Title: Mus musculus BBSome interacting protein 1 (Bbip1) [J3QMK2]

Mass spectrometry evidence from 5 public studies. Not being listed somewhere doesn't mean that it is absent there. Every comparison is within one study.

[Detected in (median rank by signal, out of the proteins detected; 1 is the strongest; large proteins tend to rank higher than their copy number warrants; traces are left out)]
glomerulus  #2400 of 6300 (1 study)
cortical neurons  #3100 of 6900 (1 study)
testis  #3800 of 5900 (1 study)
embryonic fibroblasts  #5700 of 9000 (1 study)

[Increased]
CD3/CD28 stimulation for 48 h vs not stimulated, Foxk1 knockout — CD8+ T cells from wild-type mice — quantified only in KO 48 h (n=4)